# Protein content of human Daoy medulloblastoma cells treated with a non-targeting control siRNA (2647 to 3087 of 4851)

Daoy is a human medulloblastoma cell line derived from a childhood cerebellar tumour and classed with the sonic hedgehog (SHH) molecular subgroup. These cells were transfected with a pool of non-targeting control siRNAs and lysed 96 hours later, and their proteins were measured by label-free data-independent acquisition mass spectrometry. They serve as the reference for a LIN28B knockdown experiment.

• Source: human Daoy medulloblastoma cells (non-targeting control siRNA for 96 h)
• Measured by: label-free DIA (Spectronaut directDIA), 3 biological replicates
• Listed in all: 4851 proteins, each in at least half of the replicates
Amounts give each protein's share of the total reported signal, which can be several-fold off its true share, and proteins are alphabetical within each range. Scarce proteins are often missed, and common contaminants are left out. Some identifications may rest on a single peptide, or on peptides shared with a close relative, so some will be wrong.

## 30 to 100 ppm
Angio-associated migratory cell protein (AAMP); Protein AAR2 homolog (AAR2); Iron-sulfur clusters transporter ABCB7, mitochondrial (ABCB7); Abl interactor 2 (ABI2); 3-ketoacyl-CoA thiolase, peroxisomal (ACAA1); Complex I assembly factor ACAD9, mitochondrial (ACAD9); Arf-GAP with coiled-coil, ANK repeat and PH domain-containing protein 2 (ACAP2); Acyl-coenzyme A thioesterase 2, mitochondrial (ACOT2); Actin-related protein 10 (ACTR10); Beta-adducin (ADD2); Protein argonaute-3 (AGO3); Aldo-keto reductase family 1 member C3 (AKR1C3).
RAC-beta serine/threonine-protein kinase (AKT2); Delta-1-pyrroline-5-carboxylate dehydrogenase, mitochondrial (ALDH4A1); RNA demethylase ALKBH5 (ALKBH5); Anaphase-promoting complex subunit 7 (ANAPC7); DNA dC->dU-editing enzyme APOBEC-3C (APOBEC3C); Apolipoprotein L2 (APOL2); Arf-GAP with Rho-GAP domain, ANK repeat and PH domain-containing protein 1 (ARAP1); ADP-ribosylation factor GTPase-activating protein 2 (ARFGAP2); Brefeldin A-inhibited guanine nucleotide-exchange protein 1 (ARFGEF1); Rho GTPase-activating protein 29 (ARHGAP29); Rho guanine nucleotide exchange factor 40 (ARHGEF40); E3 ubiquitin-protein ligase ARIH2 (ARIH2).
Armadillo repeat-containing protein 1 (ARMC1); Armadillo repeat-containing X-linked protein 3 (ARMCX3); Histone chaperone ASF1B (ASF1B); Set1/Ash2 histone methyltransferase complex subunit ASH2 (ASH2L); Outer mitochondrial transmembrane helix translocase (ATAD1); Autophagy protein 5 (ATG5); Autophagy-related protein 9A (ATG9A); V-type proton ATPase subunit S1 (ATP6AP1); V-type proton ATPase 116 kDa subunit a 2 (ATP6V0A2); Lipid droplet-regulating VLDL assembly factor AUP1 (AUP1); Tyrosine-protein kinase receptor UFO (AXL); BRISC and BRCA1-A complex member 1 (BABAM1).
BPTF-associated chromatin complex component 1 (BACC1); BAG family molecular chaperone regulator 5 (BAG5); Tyrosine-protein kinase BAZ1B (BAZ1B); Branched-chain-amino-acid aminotransferase, mitochondrial (BCAT2); Protein bicaudal D homolog 2 (BICD2); Ribosome biogenesis protein BOP1 (BOP1); Serine/threonine-protein kinase B-raf (BRAF); Integrator complex assembly factor BRAT1 (BRAT1); Lys-63-specific deubiquitinase BRCC36 (BRCC3); Bromodomain-containing protein 4 (BRD4); Mitotic checkpoint serine/threonine-protein kinase BUB1 beta (BUB1B); UPF0489 protein C5orf22 (C5orf22).
Calretinin (CALB2); Calcium/calmodulin-dependent protein kinase type II subunit beta (CAMK2B); F-actin-uncapping protein LRRC16A (CARMIL1); Caspase-8 (CASP8); Copper chaperone for superoxide dismutase (CCS); Cell division cycle protein 23 homolog (CDC23); Cell division cycle protein 27 homolog (CDC27); Hsp90 co-chaperone Cdc37-like 1 (CDC37L1); CUB domain-containing protein 1 (CDCP1); Cadherin-13 (CDH13); CCAAT/enhancer-binding protein zeta (CEBPZ); Chromodomain-helicase-DNA-binding protein 1 (CHD1).
Chromodomain-helicase-DNA-binding protein 1-like (CHD1L); Charged multivesicular body protein 2a (CHMP2A); Charged multivesicular body protein 4a (CHMP4A); Carbohydrate sulfotransferase 14 (CHST14); Cyclin-dependent kinases regulatory subunit 1 (CKS1B); Chloride intracellular channel protein 6 (CLIC6); CAP-Gly domain-containing linker protein 1 (CLIP1); CAP-Gly domain-containing linker protein 2 (CLIP2); COMM domain-containing protein 10 (COMMD10); Carboxypeptidase A4 (CPA4); Carboxypeptidase D (CPD); Copine-2 (CPNE2).
Carnitine O-palmitoyltransferase 2, mitochondrial (CPT2); Cyclic AMP-responsive element-binding protein 1 (CREB1); Crooked neck-like protein 1 (CRNKL1); Quinone oxidoreductase-like protein 1 (CRYZL1); Cleavage stimulation factor subunit 1 (CSTF1); Cystathionine gamma-lyase (CTH); CTTNBP2 N-terminal-like protein (CTTNBP2NL); Cullin-4A (CUL4A); Lanosterol 14-alpha demethylase (CYP51A1); Lariat debranching enzyme (DBR1); dCTP pyrophosphatase 1 (DCTPP1); ATP-dependent RNA helicase DDX54 (DDX54).
Deoxyribose-phosphate aldolase (DERA); ATP-dependent RNA helicase DHX29 (DHX29); Pre-mRNA-splicing factor ATP-dependent RNA helicase PRP16 (DHX38); H/ACA ribonucleoprotein complex subunit DKC1 (DKC1); Dynamin-1 (DNM1); Dynamin-3 (DNM3); Dedicator of cytokinesis protein 10 (DOCK10); 2-(3-amino-3-carboxypropyl)histidine synthase subunit 1 (DPH1); Segment polarity protein dishevelled homolog DVL-2 (DVL2); Probable rRNA-processing protein EBP2 (EBNA1BP2); Protein ECT2 (ECT2); Enhancer of mRNA-decapping protein 3 (EDC3).
ER degradation-enhancing alpha-mannosidase-like protein 3 (EDEM3); Polycomb protein EED (EED); Elongation factor 1-alpha 2 (EEF1A2); Elongation factor-like GTPase 1 (EFL1); Histone-lysine N-methyltransferase EHMT2 (EHMT2); Eukaryotic translation initiation factor 4E type 2 (EIF4E2); Elongator complex protein 3 (ELP3); ER membrane protein complex subunit 3 (EMC3); Protein 4.1 (EPB41); Erbin (ERBIN); Endoplasmic reticulum-Golgi intermediate compartment protein 3 (ERGIC3); Exonuclease 3'-5' domain-containing protein 2 (EXD2).
Exocyst complex component 1 (EXOC1); Exocyst complex component 3 (EXOC3); Exocyst complex component 4 (EXOC4); Exocyst complex component 5 (EXOC5); Exocyst complex component 7 (EXOC7); Exosome complex component RRP42 (EXOSC7); FAS-associated death domain protein (FADD); F-box/LRR-repeat protein 18 (FBXL18); Squalene synthase (FDFT1); Peptidyl-prolyl cis-trans isomerase FKBP5 (FKBP5); UAP56-interacting factor (FYTTD1); Large ribosomal subunit protein mL64 (GADD45GIP1).
H/ACA ribonucleoprotein complex subunit 1 (GAR1); Lysosomal acid glucosylceramidase (GBA1); Ganglioside-induced differentiation-associated protein 1 (GDAP1); Gem-associated protein 7 (GEMIN7); Glucose-induced degradation protein 8 homolog (GID8); DNA replication complex GINS protein SLD5 (GINS4); Glioma pathogenesis-related protein 1 (GLIPR1); Guanine nucleotide-binding protein G(o) subunit alpha (GNAO1); Guanine nucleotide-binding protein subunit beta-4 (GNB4); Bifunctional UDP-N-acetylglucosamine 2-epimerase/N-acetylmannosamine kinase (GNE); Dihydroxyacetone phosphate acyltransferase (GNPAT); Golgin subfamily A member 4 (GOLGA4).
Golgin subfamily B member 1 (GOLGB1); Golgi phosphoprotein 3 (GOLPH3); Golgi-associated PDZ and coiled-coil motif-containing protein (GOPC); Golgi SNAP receptor complex member 1 (GOSR1); GPN-loop GTPase 1 (GPN1); Growth factor receptor-bound protein 10 (GRB10); Glutathione S-transferase Mu 4 (GSTM4); Transcription initiation factor IIA subunit 1 (GTF2A1); General transcription factor IIH subunit 2 (GTF2H2/GTF2H2C); General transcription factor 3C polypeptide 3 (GTF3C3); Guanylate kinase (GUK1); Histone H2A.Z (H2AZ1/H2AZ2).
E3 ubiquitin-protein ligase HECTD3 (HECTD3); Probable E3 ubiquitin-protein ligase HERC1 (HERC1); Probable E3 ubiquitin-protein ligase HERC4 (HERC4); Protein HGH1 homolog (HGH1); 3-hydroxyisobutyryl-CoA hydrolase, mitochondrial (HIBCH); HIG1 domain family member 1A, mitochondrial (HIGD1A); Adenosine 5'-monophosphoramidase HINT2 (HINT2); Heme oxygenase 1 (HMOX1); Heme oxygenase 2 (HMOX2); 3-keto-steroid reductase/17-beta-hydroxysteroid dehydrogenase 7 (HSD17B7); Isocitrate dehydrogenase [NAD] subunit beta, mitochondrial (IDH3B); Interferon-induced 35 kDa protein (IFI35).
NF-kappa-B essential modulator (IKBKG); Interferon regulatory factor 3 (IRF3); IST1 homolog (IST1); Isovaleryl-CoA dehydrogenase, mitochondrial (IVD); Lysine-specific demethylase 2A (KDM2A); Lysine-specific demethylase 3B (KDM3B); Kinesin-like protein KIF1A (KIF1A); Kinesin-like protein KIF2C (KIF2C); Kinesin light chain 2 (KLC2); GTPase KRas (KRAS); Laminin subunit gamma-1 (LAMC1); Leucine carboxyl methyltransferase 1 (LCMT1).
Plastin-2 (LCP1); LIM domain-containing protein 2 (LIMD2); LIM domain only protein 7 (LMO7); Endoplasmic reticulum junction formation protein lunapark (LNPK); Alpha-2-macroglobulin receptor-associated protein (LRPAP1); U6 snRNA-associated Sm-like protein LSm1 (LSM1); Protein LSM14 homolog B (LSM14B); Putative RNA-binding protein Luc7-like 1 (LUC7L); Leucine zipper protein 1 (LUZP1); Complex III assembly factor LYRM7 (LYRM7); Protein LZIC (LZIC); Cation-dependent mannose-6-phosphate receptor (M6PR).
Core histone macro-H2A.1 (MACROH2A1); Melanoma-associated antigen C2 (MAGEC2); Lysosomal alpha-mannosidase (MAN2B1); Microtubule-associated protein 1S (MAP1S); Mitogen-activated protein kinase kinase kinase 7 (MAP3K7); Nucleotidyltransferase MB21D2 (MB21D2); Methyl-CpG-binding domain protein 3 (MBD3); Malonyl-CoA-acyl carrier protein transacylase, mitochondrial (MCAT); Mediator of RNA polymerase II transcription subunit 27 (MED27); Protein MEMO1 (MEMO1); 7SK snRNA methylphosphate capping enzyme (MEPCE); LRP chaperone MESD (MESD).
Hepatocyte growth factor receptor (MET); Methionine aminopeptidase 1 (METAP1); RNA-binding protein MEX3D (MEX3D); Alpha-1,3-mannosyl-glycoprotein 2-beta-N-acetylglucosaminyltransferase (MGAT1); Calcium uptake protein 2, mitochondrial (MICU2); E3 ubiquitin-protein ligase Midline-1 (MID1); Ubiquitin carboxyl-terminal hydrolase MINDY-3 (MINDY3); Multiple inositol polyphosphate phosphatase 1 (MINPP1); Protein MIX23 (MIX23); Methylmalonyl-CoA mutase, mitochondrial (MMUT); CDK-activating kinase assembly factor MAT1 (MNAT1); MOB-like protein phocein (MOB4).
C-type mannose receptor 2 (MRC2); Large ribosomal subunit protein uL13m (MRPL13); Large ribosomal subunit protein uL16m (MRPL16); Large ribosomal subunit protein mL44 (MRPL44); Large ribosomal subunit protein mL50 (MRPL50); Large ribosomal subunit protein bL9m (MRPL9); Small ribosomal subunit protein mS40 (MRPS18B); Small ribosomal subunit protein bS6m (MRPS6); Metastasis-associated protein MTA3 (MTA3); Multivesicular body subunit 12A (MVB12A); Myeloid differentiation primary response protein MyD88 (MYD88); Myelin expression factor 2 (MYEF2).
Unconventional myosin-Id (MYO1D); Unconventional myosin-VI (MYO6); N-alpha-acetyltransferase 30 (NAA30); RNA cytidine acetyltransferase (NAT10); Nuclear receptor coactivator 5 (NCOA5); Necdin (NDN); NADH dehydrogenase [ubiquinone] 1 alpha subcomplex subunit 6 (NDUFA6); NADH dehydrogenase [ubiquinone] 1 beta subcomplex subunit 1 (NDUFB1); NADH dehydrogenase [ubiquinone] 1 beta subcomplex subunit 8, mitochondrial (NDUFB8); NADH dehydrogenase [ubiquinone] iron-sulfur protein 4, mitochondrial (NDUFS4); Nectin-2 (NECTIN2); Ubiquitin-like protein NEDD8 (NEDD8).
Serine/threonine-protein kinase Nek9 (NEK9); NHL repeat-containing protein 2 (NHLRC2); H/ACA ribonucleoprotein complex subunit 2 (NHP2); Nucleoside diphosphate kinase homolog 7 (NME7); Nucleolar protein 16 (NOP16); Nucleolar protein 56 (NOP56); Neurogenic locus notch homolog protein 2 (NOTCH2); Cytosolic purine 5'-nucleotidase (NT5C2); N-terminal Xaa-Pro-Lys N-methyltransferase 1 (NTMT1); Nucleobindin-2 (NUCB2); Diphosphoinositol polyphosphate phosphohydrolase 3-beta (NUDT11); Acyl-coenzyme A diphosphatase NUDT19 (NUDT19).
Diphosphoinositol polyphosphate phosphohydrolase 1 (NUDT3); Kinetochore protein Nuf2 (NUF2); FMR1-interacting protein NUFIP2 (NUFIP2); Nuclear pore membrane glycoprotein 210 (NUP210); Nucleoporin NUP35 (NUP35); Nuclear RNA export factor 1 (NXF1); Origin recognition complex subunit 4 (ORC4); Origin recognition complex subunit 5 (ORC5); Oxysterol-binding protein-related protein 8 (OSBPL8); Prolyl 3-hydroxylase 2 (P3H2); Endoplasmic reticulum protein SC65 (P3H4); Phosphofurin acidic cluster sorting protein 1 (PACS1).
p21-activated protein kinase-interacting protein 1 (PAK1IP1); PALM2-AKAP2 fusion protein (PALM2AKAP2); 4'-phosphopantetheine phosphatase (PANK4); Protein mono-ADP-ribosyltransferase PARP14 (PARP14); Beta-parvin (PARVB); Protein PAT1 homolog 1 (PATL1); PAX3- and PAX7-binding protein 1 (PAXBP1); Programmed cell death protein 2 (PDCD2); Programmed cell death protein 4 (PDCD4); Dual specificity calcium/calmodulin-dependent 3',5'-cyclic nucleotide phosphodiesterase 1C (PDE1C); 3',5'-cyclic-AMP phosphodiesterase 4D (PDE4D); PDZ and LIM domain protein 3 (PDLIM3).
[Pyruvate dehydrogenase [acetyl-transferring]]-phosphatase 1, mitochondrial (PDP1); Sister chromatid cohesion protein PDS5 homolog B (PDS5B); Protein pelota homolog (PELO); Peroxisomal membrane protein PEX14 (PEX14); Peroxisomal membrane protein PEX16 (PEX16); Prefoldin subunit 4 (PFDN4); Phosphorylated adapter RNA export protein (PHAX); Phosphorylase b kinase regulatory subunit beta (PHKB); Pleckstrin homology-like domain family A member 1 (PHLDA1); Phosphatidylinositol 4-kinase type 2-alpha (PI4K2A); Phosphatidylinositol 4-kinase beta (PI4KB); GPI-anchor transamidase component PIGU (PIGU).
Phosphoinositide 3-kinase regulatory subunit 4 (PIK3R4); Plasminogen receptor (KT) (PLGRKT); Phosphomannomutase 2 (PMM2); Bifunctional polynucleotide phosphatase/kinase (PNKP); Patatin-like phospholipase domain-containing protein 6 (PNPLA6); DNA polymerase alpha subunit B (POLA2); DNA-directed RNA polymerases I and III subunit RPAC2 (POLR1D); DNA-directed RNA polymerase I subunit RPA34 (POLR1G); DNA-directed RNA polymerase II subunit RPB9 (POLR2I); Phosphopantothenate--cysteine ligase (PPCS); E3 ubiquitin-protein ligase PPP1R11 (PPP1R11); Serine/threonine-protein phosphatase 2A 65 kDa regulatory subunit A beta isoform (PPP2R1B).
Peptidylprolyl isomerase domain and WD repeat-containing protein 1 (PPWD1); Peroxiredoxin-4 (PRDX4); 5'-AMP-activated protein kinase subunit gamma-2 (PRKAG2); Mitochondrial ribonuclease P catalytic subunit (PRORP); Serine/threonine-protein kinase PRP4 homolog (PRP4K); Protein PRRC2A (PRRC2A); Peroxiredoxin-like 2A (PRXL2A); 26S proteasome non-ATPase regulatory subunit 10 (PSMD10); Polypyrimidine tract-binding protein 2 (PTBP2); Receptor-type tyrosine-protein phosphatase eta (PTPRJ); Pseudouridylate synthase 1 homolog (PUS1); Apoptosis-associated speck-like protein containing a CARD (PYCARD).
Ras-related protein Rab-27A (RAB27A); Ras-related protein Rab-5B (RAB5B); Ras-related protein Rab-8B (RAB8B); Rac GTPase-activating protein 1 (RACGAP1); Ran-binding protein 9 (RANBP9); Ras-related protein Rap-1A (RAP1A); Rap1 GTPase-GDP dissociation stimulator 1 (RAP1GDS1); Probable arginine--tRNA ligase, mitochondrial (RARS2); Retinoblastoma-associated protein (RB1); Retinoblastoma-binding protein 5 (RBBP5); Splicing factor 45 (RBM17); RNA-binding protein 27 (RBM27).
RNA-binding motif, single-stranded-interacting protein 1 (RBMS1); Replication factor C subunit 1 (RFC1); Rho-related GTP-binding protein RhoG (RHOG); Serine/threonine-protein kinase RIO1 (RIOK1); RNA ligase 1 (RLIG1); E3 ubiquitin-protein ligase RNF126 (RNF126); E3 ubiquitin-protein ligase RNF213 (RNF213); mRNA cap guanine-N(7) methyltransferase (RNMT); Regulation of nuclear pre-mRNA domain-containing protein 2 (RPRD2); Ras-related GTP-binding protein C (RRAGC); RUN and FYVE domain-containing protein 1 (RUFY1); Scaffold attachment factor B2 (SAFB2).
SAP30-binding protein (SAP30BP); Protein strawberry notch homolog 1 (SBNO1); Secretory carrier-associated membrane protein 1 (SCAMP1); Protein scribble homolog (SCRIB); N-terminal kinase-like protein (SCYL1); SCY1-like protein 2 (SCYL2); Succinate dehydrogenase cytochrome b560 subunit, mitochondrial (SDHC); Succinate dehydrogenase [ubiquinone] cytochrome b small subunit, mitochondrial (SDHD); Serine dehydratase-like (SDSL); SEC14-like protein 2 (SEC14L2); Nucleoporin SEH1 (SEH1L); Semaphorin-7A (SEMA7A).
Sentrin-specific protease 3 (SENP3); Splicing factor 3B subunit 5 (SF3B5); Adapter SH3BGRL (SH3BGRL); SH3 domain-binding glutamic acid-rich-like protein 2 (SH3BGRL2); S-phase kinase-associated protein 2 (SKP2); Tricarboxylate transport protein, mitochondrial (SLC25A1); Mitochondrial glutamate carrier 1 (SLC25A22); Long-chain fatty acid transport protein 4 (SLC27A4); Equilibrative nucleoside transporter 1 (SLC29A1); Solute carrier family 2, facilitated glucose transporter member 3 (SLC2A3); Adenosine 3'-phospho 5'-phosphosulfate transporter 1 (SLC35B2); Choline transporter-like protein 1 (SLC44A1).
Schlafen family member 11 (SLFN11); Mothers against decapentaplegic homolog 1 (SMAD1); Small acidic protein (SMAP); Stromal membrane-associated protein 2 (SMAP2); Survival of motor neuron-related-splicing factor 30 (SMNDC1); Synaptosomal-associated protein 29 (SNAP29); Beta-2-syntrophin (SNTB2); Sorting nexin-17 (SNX17); Sorting nexin-8 (SNX8); Sortilin (SORT1); Sperm protein associated with the nucleus on the X chromosome B1 (SPANXB1); SPATS2-like protein (SPATS2L).
Kinetochore protein Spc24 (SPC24); Protein Spindly (SPDL1); SRSF protein kinase 2 (SRPK2); RNA polymerase II subunit A C-terminal domain phosphatase SSU72 (SSU72); Cohesin subunit SA-2 (STAG2); Signal transducing adapter molecule 1 (STAM); Serine/threonine-protein kinase 38 (STK38); Striatin-4 (STRN4); Syntaxin-18 (STX18); Syntaxin-binding protein 5 (STXBP5); Transcription elongation factor SPT4 (SUPT4H1); STAGA complex 65 subunit gamma (SUPT7L).
Surfeit locus protein 1 (SURF1); Supervillin (SVIL); Symplekin (SYMPK); Synaptojanin-2 (SYNJ2); Translational activator of cytochrome c oxidase 1 (TACO1); Phosphatidate cytidylyltransferase, mitochondrial (TAMM41); Antigen peptide transporter 2 (TAP2); TBC1 domain family member 15 (TBC1D15); TBC1 domain family member 23 (TBC1D23); TBC1 domain family member 9B (TBC1D9B); Serine/threonine-protein kinase TBK1 (TBK1); TATA box-binding protein-like 1 (TBPL1).
Tyrosyl-DNA phosphodiesterase 2 (TDP2); Teneurin-3 (TENM3); Dimethyladenosine transferase 1, mitochondrial (TFB1M); Alpha-globin transcription factor CP2 (TFCP2); Protein-glutamine gamma-glutamyltransferase 2 (TGM2); THO complex subunit 6 (THOC6); tRNA (guanine(6)-N(2))-methyltransferase THUMP3 (THUMPD3); Mitochondrial import inner membrane translocase subunit Tim23 (TIMM23); Transmembrane 9 superfamily member 1 (TM9SF1); Transmembrane emp24 domain-containing protein 1 (TMED1); Transmembrane protein 126A (TMEM126A); BOS complex subunit TMEM147 (TMEM147).
Transmembrane protein 87A (TMEM87A); Target of Myb1 membrane trafficking protein (TOM1); TP53-binding protein 1 (TP53BP1); Trophoblast glycoprotein (TPBG); Tumor protein p63-regulated gene 1-like protein (TPRG1L); EKC/KEOPS complex subunit TPRKB (TPRKB); Targeting protein for Xklp2 (TPX2); TNF receptor-associated factor 2 (TRAF2); Trafficking protein particle complex subunit 1 (TRAPPC1); Tripartite motif-containing protein 26 (TRIM26); E3 ubiquitin-protein ligase TRIM33 (TRIM33); Triple functional domain protein (TRIO).
Cdc42-interacting protein 4 (TRIP10); tRNA (guanine(27)-N(2))-dimethyltransferase (TRMT1L); Transformation/transcription domain-associated protein (TRRAP); TSC22 domain family protein 4 (TSC22D4); tRNA-splicing endonuclease subunit Sen34 (TSEN34); Tumor susceptibility gene 101 protein (TSG101); Tetratricopeptide repeat protein 4 (TTC4); Protein tweety homolog 3 (TTYH3); Thymidylate synthase (TYMS); Ubiquitin-associated protein 1 (UBAP1); Ubiquitin-conjugating enzyme E2 G2 (UBE2G2); Ubiquilin-4 (UBQLN4).
E3 ubiquitin-protein ligase UBR1 (UBR1); Putative E3 ubiquitin-protein ligase UBR7 (UBR7); Nucleolar transcription factor 1 (UBTF); Protein unc-119 homolog A (UNC119); Cytochrome b-c1 complex subunit Rieske, mitochondrial (UQCRFS1); U3 small nucleolar RNA-associated protein 4 homolog (UTP4); Utrophin (UTRN); Vesicle-associated membrane protein 7 (VAMP7); Vacuolar protein sorting-associated protein 16 homolog (VPS16); Vacuolar protein sorting-associated protein 45 (VPS45); Vacuolar protein sorting-associated protein 53 homolog (VPS53); Wings apart-like protein homolog (WAPL).
WASH complex subunit 4 (WASHC4); Ribosome biogenesis protein WDR12 (WDR12); WD repeat-containing protein 3 (WDR3); WD repeat-containing protein 74 (WDR74); Pre-mRNA-splicing regulator WTAP (WTAP); Transcriptional coactivator YAP1 (YAP1); 3'-5' RNA helicase YTHDC2 (YTHDC2); Zinc finger CCHC domain-containing protein 3 (ZCCHC3); mRNA decay activator protein ZFP36L1 (ZFP36L1).